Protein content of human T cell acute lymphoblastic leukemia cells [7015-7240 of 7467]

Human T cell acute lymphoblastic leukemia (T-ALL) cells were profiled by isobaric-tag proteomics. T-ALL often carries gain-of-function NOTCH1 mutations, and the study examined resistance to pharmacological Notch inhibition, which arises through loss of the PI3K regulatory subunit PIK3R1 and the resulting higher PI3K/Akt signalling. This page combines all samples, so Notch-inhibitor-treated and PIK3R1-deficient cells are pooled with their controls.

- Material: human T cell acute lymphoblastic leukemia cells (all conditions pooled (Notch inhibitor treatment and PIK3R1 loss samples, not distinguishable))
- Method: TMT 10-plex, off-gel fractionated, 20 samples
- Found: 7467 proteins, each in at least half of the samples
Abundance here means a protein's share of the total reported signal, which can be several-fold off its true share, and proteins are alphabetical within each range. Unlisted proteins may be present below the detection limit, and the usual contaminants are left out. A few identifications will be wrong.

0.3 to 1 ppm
- ACAP3 – Arf-GAP with coiled-coil, ANK repeat and PH domain-containing protein 3
- ADIPOR1 – Adiponectin receptor protein 1
- AFF3 – AF4/FMR2 family member 3
- ANKRD13D – Ankyrin repeat domain-containing protein 13D
- AR – Androgen receptor
- ASB6 – Ankyrin repeat and SOCS box protein 6
- ATF5 – Cyclic AMP-dependent transcription factor ATF-5
- ATRN – Attractin
- B4GALT7 – Beta-1,4-galactosyltransferase 7
- BAZ2B – Bromodomain adjacent to zinc finger domain protein 2B
- BBS9 – Protein PTHB1
- BLOC1S4 – Biogenesis of lysosome-related organelles complex 1 subunit 4
- C17orf100 – Uncharacterized protein C17orf100
- CCDC15 – Coiled-coil domain-containing protein 15
- CCDC171 – Coiled-coil domain-containing protein 171
- CCSAP – Centriole, cilia and spindle-associated protein
- CDC25A – M-phase inducer phosphatase 1
- CEP83 – Centrosomal protein of 83 kDa
- CES2 – Cocaine esterase
- CYREN – Cell cycle regulator of non-homologous end joining
- DLG5 – Disks large homolog 5
- DNLZ – DNL-type zinc finger protein
- DSTYK – Dual serine/threonine and tyrosine protein kinase
- DTD2 – D-aminoacyl-tRNA deacylase 2
- DTX2 – Probable E3 ubiquitin-protein ligase DTX2
- ELF4 – ETS-related transcription factor Elf-4
- ENOSF1 – Mitochondrial enolase superfamily member 1
- FAAP100 – Fanconi anemia core complex-associated protein 100
- FBXL3 – F-box/LRR-repeat protein 3
- FCHO2 – F-BAR domain only protein 2
- FCSK – L-fucose kinase
- FEM1B – Protein fem-1 homolog B
- FSD1L – FSD1-like protein
- GPANK1 – G patch domain and ankyrin repeat-containing protein 1
- HPS5 – BLOC-2 complex member HPS5
- HPS6 – BLOC-2 complex member HPS6
- HROB – Homologous recombination OB-fold protein
- HSPA1L – Heat shock 70 kDa protein 1-like
- IGLL1 – Immunoglobulin lambda-like polypeptide 1
- JAM3 – Junctional adhesion molecule C
- KIF27 – Kinesin-like protein KIF27
- KLF3 – Krueppel-like factor 3
- LOC122526780 – Uncharacterized protein
- LPIN2 – Phosphatidate phosphatase LPIN2
- LSM10 – U7 snRNA-associated Sm-like protein LSm10
- METTL6 – tRNA N(3)-cytidine methyltransferase METTL6
- MSRA – Mitochondrial peptide methionine sulfoxide reductase
- MX1 – Interferon-induced GTP-binding protein Mx1
- MYNN – Myoneurin
- N4BP2L2 – NEDD4-binding protein 2-like 2
- NSUN3 – tRNA (cytosine(34)-C(5))-methyltransferase, mitochondrial
- OIP5 – Protein Mis18-beta
- PARD6G – Partitioning defective 6 homolog gamma
- PHKG2 – Phosphorylase kinase
- PIK3CG – Phosphatidylinositol 4,5-bisphosphate 3-kinase catalytic subunit gamma isoform
- PPP1R12B – Protein phosphatase 1 regulatory subunit 12B
- PSMG4 – Proteasome assembly chaperone 4
- PSRC1 – Proline/serine-rich coiled-coil protein 1
- PUSL1 – tRNA pseudouridine synthase-like 1
- REEP3 – Receptor expression-enhancing protein 3
- RETREG1 – Reticulophagy regulator 1
- RITA1 – RBPJ-interacting and tubulin-associated protein 1
- RTN1 – Reticulon-1
- SHROOM4 – Protein Shroom4
- SLC25A32 – Solute carrier family 25 member 32
- SLC25A33 – Solute carrier family 25 member 33
- SMPD2 – Sphingomyelin phosphodiesterase 2
- SPIN2B – Spindlin-2B
- SPRTN – DNA-dependent metalloprotease SPRTN
- TBKBP1 – TANK-binding kinase 1-binding protein 1
- TICAM1 – TIR domain-containing adapter molecule 1
- TRAF3 – TNF receptor-associated factor 3
- TRO – Trophinin
- TSTD2 – Thiosulfate sulfurtransferase/rhodanese-like domain-containing protein 2
- TTLL5 – Tubulin polyglutamylase TTLL5
- USB1 – U6 snRNA phosphodiesterase 1
- USP35 – Ubiquitin carboxyl-terminal hydrolase 35
- VPS54 – Vacuolar protein sorting-associated protein 54
- WWP1 – NEDD4-like E3 ubiquitin-protein ligase WWP1
- ZBTB2 – Zinc finger and BTB domain-containing protein 2
- ZBTB41 – Zinc finger and BTB domain-containing protein 41
- ZC3H12A – Endoribonuclease ZC3H12A
- ZFHX2 – Zinc finger homeobox protein 2
- ZFP36 – Zinc finger protein 36, C3H type, homolog (Mouse), isoform CRA_a
- ZNF101 – Zinc finger protein 101
- ZNF140 – Zinc finger protein 140
- ZNF266 – Zinc finger protein 266
- ZNF320 – Zinc finger protein 320
- ZNF506 – Zinc finger protein 506
- ZNF516 – Zinc finger protein 516
- ZNF525 – Zinc finger protein 525

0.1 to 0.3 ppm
- A0A0A0MRY4 – Spermatogenesis-associated protein 13
- ABHD3 – Phospholipase ABHD3
- ALPK1 – Alpha-protein kinase 1
- ANKRD26 – Ankyrin repeat domain-containing protein 26
- APOBEC3D – DNA dC->dU-editing enzyme APOBEC-3D
- ARHGEF11 – Rho guanine nucleotide exchange factor 11
- B4GALT3 – Beta-1,4-galactosyltransferase 3
- BBS1 – Bardet-Biedl syndrome 1 protein
- BCL9L – B-cell CLL/lymphoma 9-like protein
- BSPRY – B box and SPRY domain-containing protein
- BTN2A1 – Butyrophilin subfamily 2 member A1
- C22orf39 – Synaptic plasticity regulator PANTS
- CALML4 – Calmodulin-like protein 4
- CBX6 – Chromobox protein homolog 6
- CCDC152 – Coiled-coil domain-containing protein 152
- CCDC34 – Coiled-coil domain-containing protein 34
- CCND3 – G1/S-specific cyclin-D3
- CCNYL1 – Cyclin-Y-like protein 1
- CCSER2 – Serine-rich coiled-coil domain-containing protein 2
- CHST12 – Carbohydrate sulfotransferase 12
- CHST7 – Carbohydrate sulfotransferase 7
- CLCN6 – H(+)/Cl(-) exchange transporter 6
- CNNM2 – Metal transporter CNNM2
- CPEB3 – Cytoplasmic polyadenylation element-binding protein 3
- CPNE7 – Copine-7
- CTNNAL1 – Alpha-catulin
- CYP2S1 – Cytochrome P450 2S1
- DDIT3 – DNA damage-inducible transcript 3 protein
- DDX60L – Probable ATP-dependent RNA helicase DDX60-like
- DGKQ – Diacylglycerol kinase theta
- DNAJC28 – DnaJ homolog subfamily C member 28
- DOLPP1 – Dolichyldiphosphatase 1
- EFEMP1 – EGF-containing fibulin-like extracellular matrix protein 1
- ENTREP3 – Protein ENTREP3
- EPHX4 – Epoxide hydrolase 4
- ERAP2 – Endoplasmic reticulum aminopeptidase 2
- ETAA1 – Ewing's tumor-associated antigen 1
- ETV3 – ETS translocation variant 3
- FBXW8 – F-box/WD repeat-containing protein 8
- FEZ2 – Fasciculation and elongation protein zeta-2
- FHIP1B – FHF complex subunit HOOK-interacting protein 1B
- GBP5 – Guanylate-binding protein 5
- GNA12 – Guanine nucleotide-binding protein subunit alpha-12
- GOLGA1 – Golgin subfamily A member 1
- HLA-F – HLA class I histocompatibility antigen, alpha chain F
- ID3 – DNA-binding protein inhibitor ID-3
- IKBKE – Inhibitor of nuclear factor kappa-B kinase subunit epsilon
- IKZF4 – Zinc finger protein Eos
- IL10RB – Interleukin-10 receptor subunit beta
- IL1RAP – Interleukin-1 receptor accessory protein
- JAK2 – Tyrosine-protein kinase JAK2
- KATNBL1 – KATNB1-like protein 1
- KDM6B – Lysine-specific demethylase 6B
- KLHDC2 – Kelch domain-containing protein 2
- KLHL22 – Kelch-like protein 22
- LAX1 – Lymphocyte transmembrane adapter 1
- LRRC8D – Volume-regulated anion channel subunit LRRC8D
- LYL1 – Protein lyl-1
- LZTS2 – Leucine zipper putative tumor suppressor 2
- MAGEE1 – Melanoma-associated antigen E1
- MAGEL2 – MAGE-like protein 2
- MBTPS1 – Membrane-bound transcription factor site-1 protease
- MIGA2 – Mitoguardin 2
- MORC4 – MORC family CW-type zinc finger protein 4
- MPLKIP – M-phase-specific PLK1-interacting protein
- MPND – MPN domain-containing protein
- NAP1L2 – Nucleosome assembly protein 1-like 2
- NEU1 – Sialidase-1
- NINJ1 – Ninjurin-1
- NR2C2AP – Nuclear receptor 2C2-associated protein
- NUDT7 – Peroxisomal coenzyme A diphosphatase NUDT7
- OTUD3 – OTU domain-containing protein 3
- P2RX4 – ATP receptor
- PCDH9 – PCDH9 protein
- PDE3B – cGMP-inhibited 3',5'-cyclic phosphodiesterase 3B
- PEX12 – Peroxisome assembly protein 12
- PIGB – Mannosyltransferase
- PIP4P2 – Type 2 phosphatidylinositol 4,5-bisphosphate 4-phosphatase
- PJA2 – E3 ubiquitin-protein ligase Praja-2
- PNRC1 – Proline-rich nuclear receptor coactivator 1
- POMT1 – Protein O-mannosyl-transferase 1
- PPT2 – HCG1999928, isoform CRA_a
- PRICKLE3 – Prickle planar cell polarity protein 3
- PTPRF – Receptor-type tyrosine-protein phosphatase F
- PWWP2B – PWWP domain-containing protein 2B
- REEP6 – Receptor expression-enhancing protein 6
- RFWD3 – E3 ubiquitin-protein ligase RFWD3
- RILPL2 – RILP-like protein 2
- RNF8 – E3 ubiquitin-protein ligase RNF8
- RUSC1 – AP-4 complex accessory subunit RUSC1
- RWDD3 – RWD domain-containing protein 3
- SAMTOR – S-adenosylmethionine sensor upstream of mTORC1
- SBNO2 – Protein strawberry notch homolog 2
- SCN3A – Sodium channel protein type 3 subunit alpha
- SEZ6L2 – Seizure 6-like protein 2
- SLC12A6 – Solute carrier family 12 member 6
- SLX4 – Structure-specific endonuclease subunit SLX4
- SPECC1 – Cytospin-B
- SPMIP4 – Sperm-associated microtubule inner protein 4
- SUPT3H – Transcription initiation protein SPT3 homolog
- TBC1D22A – TBC1 domain family member 22A
- TCF19 – Transcription factor 19
- TESPA1 – Protein TESPA1
- TFDP1 – Transcription factor Dp-1
- TFPT – TCF3 fusion partner
- THAP1 – THAP domain-containing protein 1
- TPRN – Taperin
- TRAF7 – E3 ubiquitin-protein ligase TRAF7
- TRPC4AP – Short transient receptor potential channel 4-associated protein
- TTC24 – Tetratricopeptide repeat protein 24
- TTC39B – Tetratricopeptide repeat protein 39B
- TUBD1 – Tubulin delta chain
- TXNDC15 – Thioredoxin domain-containing protein 15
- UBE2E3 – Ubiquitin-conjugating enzyme E2 E3
- USP21 – Ubiquitin carboxyl-terminal hydrolase 21
- VCF1 – Protein VCF1
- WDR19 – WD repeat-containing protein 19
- YAF2 – YY1-associated factor 2
- ZFTA – Zinc finger translocation-associated protein
- ZNF175 – Zinc finger protein 175
- ZNF180 – Zinc finger protein 180
- ZNF2 – Zinc finger protein 2
- ZNF219 – Zinc finger protein 219
- ZNF225 – Zinc finger protein 225
- ZNF236 – Zinc finger protein 236
- ZNF337 – Zinc finger protein 337
- ZNF395 – Zinc finger protein 395
- ZNF41 – Zinc finger protein 41
- ZNF480 – Zinc finger protein 480
- ZNF613 – Zinc finger protein 613
- ZNF709 – Zinc finger protein 709
- ZNF726 – Zinc finger protein 726
- ZNF777 – Zinc finger protein 777
- ZNF792 – Zinc finger protein 792
- ZUP1 – Zinc finger-containing ubiquitin peptidase 1